## RPA2B Replication protein A 32 kDa subunit B in Arabidopsis thaliana

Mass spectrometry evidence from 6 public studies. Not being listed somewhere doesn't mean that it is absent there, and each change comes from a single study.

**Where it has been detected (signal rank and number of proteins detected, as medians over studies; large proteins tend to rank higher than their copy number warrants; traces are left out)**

- mature pollen  no. 1600 of 3700 (1 study)
- root  no. 2900 of 7100 (2 studies, 2400 to 3300)
- seed  no. 4100 of 7800 (1 study)
- whole plant  no. 6800 of 10000 (1 study)

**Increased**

- 10 mM KNO3 vs 1 mM KNO3, in anac mutant, in roots of 11-day-old Arabidopsis thaliana seedlings: 1.6-fold (n=3)

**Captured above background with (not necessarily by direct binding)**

- GBPL3-TurboID-3HA pull-down vs wild-type control pull-down, in streptavidin pull-downs from biotin-treated 7-day-old Arabidopsis thaliana seedlings: quantified only in GBPL3 bait (n=2)